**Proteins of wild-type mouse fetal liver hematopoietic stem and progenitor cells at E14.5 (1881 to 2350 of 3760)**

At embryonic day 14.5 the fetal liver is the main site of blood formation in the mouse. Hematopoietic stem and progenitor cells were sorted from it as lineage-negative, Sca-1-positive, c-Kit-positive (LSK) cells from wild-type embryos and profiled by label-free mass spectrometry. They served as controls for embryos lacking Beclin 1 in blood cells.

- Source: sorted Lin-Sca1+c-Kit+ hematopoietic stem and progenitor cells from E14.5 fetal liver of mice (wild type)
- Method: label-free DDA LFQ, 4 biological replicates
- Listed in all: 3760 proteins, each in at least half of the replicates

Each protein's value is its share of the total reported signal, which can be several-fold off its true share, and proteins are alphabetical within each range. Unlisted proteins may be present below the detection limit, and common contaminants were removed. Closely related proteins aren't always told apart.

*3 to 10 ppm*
- Aar2 Protein AAR2 homolog
- Abi1 Abl interactor 1
- Agap2 Arf-GAP with GTPase, ANK repeat and PH domain-containing protein 2
- Akt1 RAC-alpha serine/threonine-protein kinase
- Aldh1b1 Aldehyde dehydrogenase X, mitochondrial
- Ampd2 AMP deaminase 2
- Aup1 Lipid droplet-regulating VLDL assembly factor AUP1
- Bop1 Ribosome biogenesis protein BOP1
- Cars1 Cysteine--tRNA ligase, cytoplasmic
- Cbr1 Carbonyl reductase [NADPH] 1
- Cd36 Platelet glycoprotein 4
- Cdk7 Cyclin-dependent kinase 7
- Cemip2 Cell surface hyaluronidase
- Cep135 Centrosomal protein of 135 kDa
- Cmpk2 UMP-CMP kinase 2, mitochondrial
- Cops7a COP9 signalosome complex subunit 7a
- Cops8 COP9 signalosome complex subunit 8
- Cstb Cystatin-B
- Cstf3 Cleavage stimulation factor subunit 3
- Ctsh Pro-cathepsin H
- Cyp51a1 Lanosterol 14-alpha demethylase
- Cyria CYFIP-related Rac1 interactor A
- D2hgdh D-2-hydroxyglutarate dehydrogenase, mitochondrial
- Ddx47 Probable ATP-dependent RNA helicase DDX47
- Dera Deoxyribose-phosphate aldolase
- Dnmt3b DNA (cytosine-5)-methyltransferase 3B
- Dnph1 5-hydroxymethyl-dUMP N-hydrolase
- Dock2 Dedicator of cytokinesis protein 2
- Dync1i2 Cytoplasmic dynein 1 intermediate chain 2
- Efhd2 EF-hand domain-containing protein D2
- Efl1 Elongation factor-like GTPase 1
- Eif4g2 Eukaryotic translation initiation factor 4 gamma 2
- Emd Emerin
- Epn1 Epsin-1
- Exosc7 Exosome complex exonuclease RRP42
- Fads2 Acyl-CoA 6-desaturase
- Fndc3a Fibronectin type-III domain-containing protein 3A
- Gcat 2-amino-3-ketobutyrate coenzyme A ligase, mitochondrial
- Gramd1a Protein Aster-A
- Gsn Gelsolin
- Gtpbp1 GTP-binding protein 1
- Gtse1 G2 and S phase-expressed protein 1
- Guf1 Translation factor Guf1, mitochondrial
- Hcls1 Hematopoietic lineage cell-specific protein
- Ints4 Integrator complex subunit 4
- Ipo11 Importin-11
- Irgm1 Immunity-related GTPase family M protein 1
- Isg20l2 Interferon-stimulated 20 kDa exonuclease-like 2
- Jup Junction plakoglobin
- Kpna1 Importin subunit alpha-5
- Lamtor5 Ragulator complex protein LAMTOR5
- Lars2 Probable leucine--tRNA ligase, mitochondrial
- Lrrc58 Leucine-rich repeat-containing protein 58
- Marchf5 E3 ubiquitin-protein ligase MARCHF5
- Mmgt1 ER membrane protein complex subunit 5
- Mpc2 Mitochondrial pyruvate carrier 2
- Mre11 Double-strand break repair protein MRE11
- Mrps21 Small ribosomal subunit protein bS21m
- Mrto4 mRNA turnover protein 4 homolog
- Mydgf Myeloid-derived growth factor
- Naa40 N-alpha-acetyltransferase 40
- Ncoa5 Nuclear receptor coactivator 5
- Ndc1 Nucleoporin NDC1
- Ndufa11 NADH dehydrogenase [ubiquinone] 1 alpha subcomplex subunit 11
- Ndufa7 NADH dehydrogenase [ubiquinone] 1 alpha subcomplex subunit 7
- Nif3l1 NIF3-like protein 1
- Nipsnap1 Protein NipSnap homolog 1
- Nipsnap3b Protein NipSnap homolog 3B
- Nln Neurolysin, mitochondrial
- Noc3l Nucleolar complex protein 3 homolog
- Nol6 Nucleolar protein 6
- Nop53 Ribosome biogenesis protein NOP53
- Npepps Puromycin-sensitive aminopeptidase
- Nup50 Nuclear pore complex protein Nup50
- Nvl Nuclear valosin-containing protein-like
- Opa1 Dynamin-like GTPase OPA1, mitochondrial
- Pafah1b1 Platelet-activating factor acetylhydrolase IB subunit beta
- Pdcd6 Programmed cell death protein 6
- Pdia5 Protein disulfide-isomerase A5
- Pfkfb1 6-phosphofructo-2-kinase/fructose-2,6-bisphosphatase 1
- Phf5a PHD finger-like domain-containing protein 5A
- Prpf18 Pre-mRNA-splicing factor 18
- Prpf31 U4/U6 small nuclear ribonucleoprotein Prp31
- Ptprj Receptor-type tyrosine-protein phosphatase eta
- Pum2 Pumilio homolog 2
- Pycr3 Pyrroline-5-carboxylate reductase 3
- Rab8a Ras-related protein Rab-8A
- Rap2c Ras-related protein Rap-2c
- Rbm17 Splicing factor 45
- Rbm7 RNA-binding protein 7
- Rer1 Protein RER1
- Rfc3 Replication factor C subunit 3
- Rnf20 E3 ubiquitin-protein ligase BRE1A
- Rock2 Rho-associated protein kinase 2
- Sardh Sarcosine dehydrogenase, mitochondrial
- Scarb2 Lysosome membrane protein 2
- Smc2 Structural maintenance of chromosomes protein 2
- Stim1 Stromal interaction molecule 1
- Tbcd Tubulin-specific chaperone D
- Tp53bp1 TP53-binding protein 1
- Trim33 E3 ubiquitin-protein ligase TRIM33
- Tubb6 Tubulin beta-6 chain
- U2surp U2 snRNP-associated SURP motif-containing protein
- Usp39 Ubiquitin carboxyl-terminal hydrolase 39
- Utp11 Probable U3 small nucleolar RNA-associated protein 11
- Wdr26 WD repeat-containing protein 26
- Zmpste24 CAAX prenyl protease 1 homolog

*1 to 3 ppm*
- Abat 4-aminobutyrate aminotransferase, mitochondrial
- Abca3 Phospholipid-transporting ATPase ABCA3
- Abca7 ATP-binding cassette sub-family A member 7
- Abi3 ABI gene family member 3
- Acaca Acetyl-CoA carboxylase 1
- Acadsb Short/branched chain specific acyl-CoA dehydrogenase, mitochondrial
- Acp1 Low molecular weight phosphotyrosine protein phosphatase
- Adgrg1 Adhesion G-protein coupled receptor G1
- Afg3l2 Mitochondrial inner membrane m-AAA protease component AFG3L2
- Agps Alkyldihydroxyacetonephosphate synthase, peroxisomal
- Agxt Alanine--glyoxylate aminotransferase
- Akap9 A-kinase anchor protein 9
- Akr1b8 Aldose reductase-related protein 2
- Akr1e2 1,5-anhydro-D-fructose reductase
- Alad Delta-aminolevulinic acid dehydratase
- Aldh16a1 Aldehyde dehydrogenase family 16 member A1
- Aldh7a1 Alpha-aminoadipic semialdehyde dehydrogenase
- Anpep Aminopeptidase N
- Ap1g2 AP-1 complex subunit gamma-like 2
- Ap2m1 AP-2 complex subunit mu
- Ap3b1 AP-3 complex subunit beta-1
- Aqr RNA helicase aquarius
- Arap1 Arf-GAP with Rho-GAP domain, ANK repeat and PH domain-containing protein 1
- Arf6 ADP-ribosylation factor 6
- Arfgef1 Brefeldin A-inhibited guanine nucleotide-exchange protein 1
- Arfrp1 ADP-ribosylation factor-related protein 1
- Arhgap27 Rho GTPase-activating protein 27
- Arhgef1 Rho guanine nucleotide exchange factor 1
- Arhgef7 Rho guanine nucleotide exchange factor 7
- Asah1 Acid ceramidase
- Atg3 Ubiquitin-like-conjugating enzyme ATG3
- Atl3 Atlastin-3
- Axl Tyrosine-protein kinase receptor UFO
- Bcat2 Branched-chain-amino-acid aminotransferase, mitochondrial
- Bcl11a BCL11 transcription factor A
- Bloc1s3 Biogenesis of lysosome-related organelles complex 1 subunit 3
- Cab39 Calcium-binding protein 39
- Ccar1 Cell division cycle and apoptosis regulator protein 1
- Cd37 Leukocyte antigen CD37
- Cd81 CD81 antigen
- Cdc123 Translation initiation factor eIF2 assembly protein
- Cdc42bpb Serine/threonine-protein kinase MRCK beta
- Cdk12 Cyclin-dependent kinase 12
- Cdk4 Cyclin-dependent kinase 4
- Cgn Cingulin
- Cirbp Cold-inducible RNA-binding protein
- Clasp1 CLIP-associating protein 1
- Clasp2 CLIP-associating protein 2
- Cmas N-acylneuraminate cytidylyltransferase
- Cnn2 Calponin-2
- Cnot1 CCR4-NOT transcription complex subunit 1
- Cnot3 CCR4-NOT transcription complex subunit 3
- Cnpy3 Protein canopy homolog 3
- Cnpy4 Protein canopy homolog 4
- Commd3 COMM domain-containing protein 3
- Cops4 COP9 signalosome complex subunit 4
- Coq3 Ubiquinone biosynthesis O-methyltransferase, mitochondrial
- Coq6 Ubiquinone biosynthesis monooxygenase COQ6, mitochondrial
- Coq8a Atypical kinase COQ8A, mitochondrial
- Cpne1 Copine-1
- Cps1 Carbamoyl-phosphate synthase [ammonia], mitochondrial
- Crnkl1 Crooked neck-like protein 1
- Crocc Rootletin
- Crot Peroxisomal carnitine O-octanoyltransferase
- Csde1 Cold shock domain-containing protein E1
- Cstf2t Cleavage stimulation factor subunit 2 tau variant
- Cul1 Cullin-1
- Cul3 Cullin-3
- Cwc27 Spliceosome-associated protein CWC27 homolog
- Cybc1 Cytochrome b-245 chaperone 1
- Cyfip2 Cytoplasmic FMR1-interacting protein 2
- Cyth1 Cytohesin-1
- Dbn1 Drebrin
- Dbnl Drebrin-like protein
- Dcaf8 DDB1- and CUL4-associated factor 8
- Dcp1a mRNA-decapping enzyme 1A
- Dctn3 Dynactin subunit 3
- Dctpp1 dCTP pyrophosphatase 1
- Ddi2 Protein DDI1 homolog 2
- Ddt D-dopachrome decarboxylase
- Ddx41 Probable ATP-dependent RNA helicase DDX41
- Def6 Differentially expressed in FDCP 6
- Dhdh Trans-1,2-dihydrobenzene-1,2-diol dehydrogenase
- Dhrs1 Dehydrogenase/reductase SDR family member 1
- Dhrs7b Dehydrogenase/reductase SDR family member 7B
- Dhx29 ATP-dependent RNA helicase DHX29
- Dhx36 ATP-dependent DNA/RNA helicase DHX36
- Dmxl1 DmX-like protein 1
- Dnajb1 DnaJ homolog subfamily B member 1
- Dnm1l Dynamin-1-like protein
- Dock10 Dedicator of cytokinesis protein 10
- Dok1 Docking protein 1
- Dpm1 Dolichol-phosphate mannosyltransferase subunit 1
- Dpysl5 Dihydropyrimidinase-related protein 5
- Dtx3l E3 ubiquitin-protein ligase DTX3L
- Dync1li2 Cytoplasmic dynein 1 light intermediate chain 2
- Ebna1bp2 Probable rRNA-processing protein EBP2
- Eci2 Enoyl-CoA delta isomerase 2
- Edc4 Enhancer of mRNA-decapping protein 4
- Edf1 Endothelial differentiation-related factor 1
- Eif4e Eukaryotic translation initiation factor 4E
- Elac2 Zinc phosphodiesterase ELAC protein 2
- Emc1 ER membrane protein complex subunit 1
- Enpep Glutamyl aminopeptidase
- Epm2aip1 EPM2A-interacting protein 1
- Erlin1 Erlin-1
- Errfi1 ERBB receptor feedback inhibitor 1
- Exoc2 Exocyst complex component 2
- Exoc8 Exocyst complex component 8
- Exosc1 Exosome complex component CSL4
- Ezh2 Histone-lysine N-methyltransferase EZH2
- F13a1 Coagulation factor XIII A chain
- Fabp4 Fatty acid-binding protein, adipocyte
- Fadd FAS-associated death domain protein
- Fam114a2 Protein FAM114A2
- Fbxo9 F-box only protein 9
- Fgg Fibrinogen gamma chain
- Flot2 Flotillin-2
- Galk2 N-acetylgalactosamine kinase
- Galnt1 Polypeptide N-acetylgalactosaminyltransferase 1
- Gapvd1 GTPase-activating protein and VPS9 domain-containing protein 1
- Gatad2b Transcriptional repressor p66-beta
- Gba1 Lysosomal acid glucosylceramidase
- Gbe1 1,4-alpha-glucan-branching enzyme
- Gcdh Glutaryl-CoA dehydrogenase, mitochondrial
- Gclm Glutamate--cysteine ligase regulatory subunit
- Gdi1 Rab GDP dissociation inhibitor alpha
- Gemin5 Gem-associated protein 5
- Get3 ATPase GET3
- Gfm1 Elongation factor G, mitochondrial
- Gfm2 Ribosome-releasing factor 2, mitochondrial
- Gipc1 PDZ domain-containing protein GIPC1
- Glb1 Beta-galactosidase
- Glmn Glomulin
- Gls Glutaminase kidney isoform, mitochondrial
- Glyr1 Cytokine-like nuclear factor N-PAC
- Gna13 Guanine nucleotide-binding protein subunit alpha-13
- Gosr1 Golgi SNAP receptor complex member 1
- Grwd1 Glutamate-rich WD repeat-containing protein 1
- H2-D1 H-2 class I histocompatibility antigen, D-B alpha chain
- Hic2 Hypermethylated in cancer 2 protein
- Hmgcs1 Hydroxymethylglutaryl-CoA synthase, cytoplasmic
- Hnrnpll Heterogeneous nuclear ribonucleoprotein L-like
- Hpx Hemopexin
- Hsd17b11 Estradiol 17-beta-dehydrogenase 11
- Hsd17b4 Peroxisomal multifunctional enzyme type 2
- Hsd17b7 3-keto-steroid reductase/17-beta-hydroxysteroid dehydrogenase 7
- Huwe1 E3 ubiquitin-protein ligase HUWE1
- Iars2 Isoleucine--tRNA ligase, mitochondrial
- Ier3ip1 Immediate early response 3-interacting protein 1
- Ikzf1 DNA-binding protein Ikaros
- Isca2 Iron-sulfur cluster assembly 2 homolog, mitochondrial
- Itgax Integrin alpha-X
- Itgb5 Integrin beta-5
- Itsn1 Intersectin-1
- Jcad Junctional cadherin 5-associated protein
- Kdm1a Lysine-specific histone demethylase 1A
- Kif2a Kinesin-like protein KIF2A
- Klhl9 Kelch-like protein 9
- Kpna3 Importin subunit alpha-4
- Krt19 Keratin, type I cytoskeletal 19
- Ktn1 Kinectin
- Leng8 Leukocyte receptor cluster member 8 homolog
- Lig3 DNA ligase 3
- Lrig1 Leucine-rich repeats and immunoglobulin-like domains protein 1
- Lrrc57 Leucine-rich repeat-containing protein 57
- Lyve1 Lymphatic vessel endothelial hyaluronic acid receptor 1
- M6pr Cation-dependent mannose-6-phosphate receptor
- Mad1l1 Mitotic spindle assembly checkpoint protein MAD1
- Mak16 Protein MAK16 homolog
- Man1a1 Mannosyl-oligosaccharide 1,2-alpha-mannosidase IA
- Maob Amine oxidase [flavin-containing] B
- Mapk14 Mitogen-activated protein kinase 14
- Mbd1 Methyl-CpG-binding domain protein 1
- Mblac2 Acyl-coenzyme A thioesterase MBLAC2
- Mcam Cell surface glycoprotein MUC18
- Mettl3 N(6)-adenosine-methyltransferase catalytic subunit METTL3
- Mfap1a Microfibrillar-associated protein 1A
- Mgat2 Alpha-1,6-mannosyl-glycoprotein 2-beta-N-acetylglucosaminyltransferase
- Mia3 Transport and Golgi organization protein 1 homolog
- Mki67 Proliferation marker protein Ki-67
- Mkln1 Muskelin
- Mocs1 Molybdenum cofactor biosynthesis protein 1
- Mpp1 55 kDa erythrocyte membrane protein
- Mrpl14 Large ribosomal subunit protein uL14m
- Mrpl22 Large ribosomal subunit protein uL22m
- Mrpl27 Large ribosomal subunit protein bL27m
- Mrps28 Small ribosomal subunit protein bS1m
- Mrps5 Small ribosomal subunit protein uS5m
- Mtfr1l Mitochondrial fission regulator 1-like
- Mthfd2 Bifunctional methylenetetrahydrofolate dehydrogenase/cyclohydrolase, mitochondrial
- Mtr Methionine synthase
- Mttp Microsomal triglyceride transfer protein large subunit
- Mtx1 Metaxin-1
- Mycbp c-Myc-binding protein
- Myo18a Unconventional myosin-XVIIIa
- Myo1c Unconventional myosin-Ic
- Myo1e Unconventional myosin-Ie
- Myo5a Unconventional myosin-Va
- Naa25 N-alpha-acetyltransferase 25, NatB auxiliary subunit
- Naa50 N-alpha-acetyltransferase 50
- Ncapd2 Condensin complex subunit 1
- Ncf2 Neutrophil cytosol factor 2
- Ndufa5 NADH dehydrogenase [ubiquinone] 1 alpha subcomplex subunit 5
- Ndufb8 NADH dehydrogenase [ubiquinone] 1 beta subcomplex subunit 8, mitochondrial
- Ndufb9 NADH dehydrogenase [ubiquinone] 1 beta subcomplex subunit 9
- Ndufc2 NADH dehydrogenase [ubiquinone] 1 subunit C2
- Ndufs4 NADH dehydrogenase [ubiquinone] iron-sulfur protein 4, mitochondrial
- Nisch Nischarin
- Nme4 Nucleoside diphosphate kinase, mitochondrial
- Noc4l Nucleolar complex protein 4 homolog
- Nom1 Nucleolar MIF4G domain-containing protein 1
- Npl N-acetylneuraminate lyase
- Nrp1 Neuropilin-1
- Nsa2 Ribosome biogenesis protein NSA2 homolog
- Nsd2 Histone-lysine N-methyltransferase NSD2
- Nt5c 5'(3')-deoxyribonucleotidase, cytosolic type
- Nudcd1 NudC domain-containing protein 1
- Nudt21 Cleavage and polyadenylation specificity factor subunit 5
- Nup107 Nuclear pore complex protein Nup107
- Nup35 Nucleoporin NUP35
- Nup43 Nucleoporin Nup43
- Orc3 Origin recognition complex subunit 3
- Pacs1 Phosphofurin acidic cluster sorting protein 1
- Pacsin2 Protein kinase C and casein kinase substrate in neurons protein 2
- Paf1 RNA polymerase II-associated factor 1 homolog
- Pard3 Partitioning defective 3 homolog
- Pcmt1 Protein-L-isoaspartate(D-aspartate) O-methyltransferase
- Pcyox1 Prenylcysteine oxidase 1
- Pdcd4 Programmed cell death protein 4
- Pdk2 [Pyruvate dehydrogenase (acetyl-transferring)] kinase isozyme 2, mitochondrial
- Pecam1 Platelet endothelial cell adhesion molecule
- Pik3r4 Phosphoinositide 3-kinase regulatory subunit 4
- Pip4k2b Phosphatidylinositol 5-phosphate 4-kinase type-2 beta
- Plgrkt Plasminogen receptor (KT)
- Plod1 Procollagen-lysine,2-oxoglutarate 5-dioxygenase 1
- Plod2 Procollagen-lysine,2-oxoglutarate 5-dioxygenase 2
- Plpbp Pyridoxal phosphate homeostasis protein
- Pogz Pogo transposable element with ZNF domain
- Pola1 DNA polymerase alpha catalytic subunit
- Pole DNA polymerase epsilon catalytic subunit A
- Polr2b DNA-directed RNA polymerase II subunit RPB2
- Ppa2 Inorganic pyrophosphatase 2, mitochondrial
- Ppil1 Peptidyl-prolyl cis-trans isomerase-like 1
- Ppp1cb Serine/threonine-protein phosphatase PP1-beta catalytic subunit
- Ppp1cc Serine/threonine-protein phosphatase PP1-gamma catalytic subunit
- Ppp1r10 Serine/threonine-protein phosphatase 1 regulatory subunit 10
- Ppp1r2 Protein phosphatase inhibitor 2
- Ppp1r8 Nuclear inhibitor of protein phosphatase 1
- Ppp6c Serine/threonine-protein phosphatase 6 catalytic subunit
- Ppp6r1 Serine/threonine-protein phosphatase 6 regulatory subunit 1
- Prim1 DNA primase small subunit
- Prkaca cAMP-dependent protein kinase catalytic subunit alpha
- Prkar2b cAMP-dependent protein kinase type II-beta regulatory subunit
- Prorsd1 Prolyl-tRNA synthetase associated domain-containing protein 1
- Prpf38a Pre-mRNA-splicing factor 38A
- Psmb5 Proteasome subunit beta type-5
- Psmd8 26S proteasome non-ATPase regulatory subunit 8
- Ptpa Serine/threonine-protein phosphatase 2A activator
- Ptpra Receptor-type tyrosine-protein phosphatase alpha
- Pum3 Pumilio homolog 3
- Pygl Glycogen phosphorylase, liver form
- Rbm25 RNA-binding protein 25
- Rbm26 RNA-binding protein 26
- Rbm28 RNA-binding protein 28
- Rgn Regucalcin
- Rheb GTP-binding protein Rheb
- Rif1 Telomere-associated protein RIF1
- Ripk3 Receptor-interacting serine/threonine-protein kinase 3
- Rnf114 E3 ubiquitin-protein ligase RNF114
- Rnf2 E3 ubiquitin-protein ligase RING2
- Rps6ka1 Ribosomal protein S6 kinase alpha-1
- Rps6ka2 Ribosomal protein S6 kinase alpha-2
- Rps6ka3 Ribosomal protein S6 kinase alpha-3
- Sacm1l Phosphatidylinositol-3-phosphatase SAC1
- Sart3 Spliceosome associated factor 3, U4/U6 recycling protein
- Scp2 Sterol carrier protein 2
- Scpep1 Retinoid-inducible serine carboxypeptidase
- Scrn2 Secernin-2
- Sec23ip SEC23-interacting protein
- Sel1l Protein sel-1 homolog 1
- Senp3 Sentrin-specific protease 3
- Sephs1 Selenide, water dikinase 1
- Serinc3 Serine incorporator 3
- Serpinb1a Leukocyte elastase inhibitor A
- Slc25a12 Electrogenic aspartate/glutamate antiporter SLC25A12, mitochondrial
- Slc25a24 Mitochondrial adenyl nucleotide antiporter SLC25A24
- Slc2a1 Solute carrier family 2, facilitated glucose transporter member 1
- Sltm SAFB-like transcription modulator
- Smap1 Stromal membrane-associated protein 1
- Smarca2 SWI/SNF-related matrix-associated actin-dependent regulator of chromatin subfamily A member 2
- Smndc1 Survival of motor neuron-related-splicing factor 30
- Smpd4 Sphingomyelin phosphodiesterase 4
- Snx6 Sorting nexin-6
- Sos1 Son of sevenless homolog 1
- Spag5 Sperm-associated antigen 5
- Srrm1 Serine/arginine repetitive matrix protein 1
- Ssna1 Microtubule nucleation factor SSNA1
- Stab1 Stabilin-1
- Stam Signal transducing adapter molecule 1
- Stat3 Signal transducer and activator of transcription 3
- Stau1 Double-stranded RNA-binding protein Staufen homolog 1
- Stk38 Serine/threonine-protein kinase 38
- Stom Stomatin
- Strn Striatin
- Strn3 Striatin-3
- Stt3a Dolichyl-diphosphooligosaccharide--protein glycosyltransferase subunit STT3A
- Stxbp2 Syntaxin-binding protein 2
- Supt6h Transcription elongation factor SPT6
- Suv39h1 Histone-lysine N-methyltransferase SUV39H1
- Syne1 Nesprin-1
- Synm Synemin
- Taf6l TAF6-like RNA polymerase II p300/CBP-associated factor-associated factor 65 kDa subunit 6L
- Taf9 Transcription initiation factor TFIID subunit 9
- Tamm41 Phosphatidate cytidylyltransferase, mitochondrial
- Tbc1d15 TBC1 domain family member 15
- Tbcel Tubulin-specific chaperone cofactor E-like protein
- Tcerg1 Transcription elongation regulator 1
- Tdrd3 Tudor domain-containing protein 3
- Thoc2 THO complex subunit 2
- Tial1 Nucleolysin TIAR
- Timm44 Mitochondrial import inner membrane translocase subunit TIM44
- Timm8b Mitochondrial import inner membrane translocase subunit Tim8 B
- Tlk1 Serine/threonine-protein kinase tousled-like 1
- Tlr2 Toll-like receptor 2
- Tm9sf2 Transmembrane 9 superfamily member 2
- Tmem126a Transmembrane protein 126A
- Tmem205 Transmembrane protein 205
- Trmt2a tRNA (uracil-5-)-methyltransferase homolog A
- Trmt61a tRNA (adenine(58)-N(1))-methyltransferase catalytic subunit TRMT61A
- Trub1 Pseudouridylate synthase TRUB1
- Tsnax Translin-associated protein X
- Ttc1 Tetratricopeptide repeat protein 1
- Tut1 Speckle targeted PIP5K1A-regulated poly(A) polymerase
- Uap1l1 UDP-N-acetylhexosamine pyrophosphorylase-like protein 1
- Ubp1 Upstream-binding protein 1
- Ubr2 E3 ubiquitin-protein ligase UBR2
- Ubr7 Putative E3 ubiquitin-protein ligase UBR7
- Ufd1 Ubiquitin recognition factor in ER-associated degradation protein 1
- Unc119 Protein unc-119 homolog A
- Unc13d Protein unc-13 homolog D
- Uqcc1 Ubiquinol-cytochrome c reductase complex assembly factor 1
- Urb1 Nucleolar pre-ribosomal-associated protein 1
- Urod Uroporphyrinogen decarboxylase
- Usp10 Ubiquitin carboxyl-terminal hydrolase 10
- Usp4 Ubiquitin carboxyl-terminal hydrolase 4
- Usp9x Ubiquitin carboxyl-terminal hydrolase 9X
- Utp6 U3 small nucleolar RNA-associated protein 6 homolog
- Vps26a Vacuolar protein sorting-associated protein 26A
- Vwa8 von Willebrand factor A domain-containing protein 8
- Wapl Wings apart-like protein homolog
- Wdr5 WD repeat-containing protein 5
- Wdr55 WD repeat-containing protein 55
- Wdr75 WD repeat-containing protein 75
- Wdr77 Methylosome protein WDR77
- Wtap Pre-mRNA-splicing regulator WTAP
- Xpo7 Exportin-7
- Xrcc5 X-ray repair cross-complementing protein 5
- Xrcc6 X-ray repair cross-complementing protein 6
- Ykt6 Synaptobrevin homolog YKT6
- Ythdf2 YTH domain-containing family protein 2
- Znf687 Zinc finger protein 687
- Zpr1 Zinc finger protein ZPR1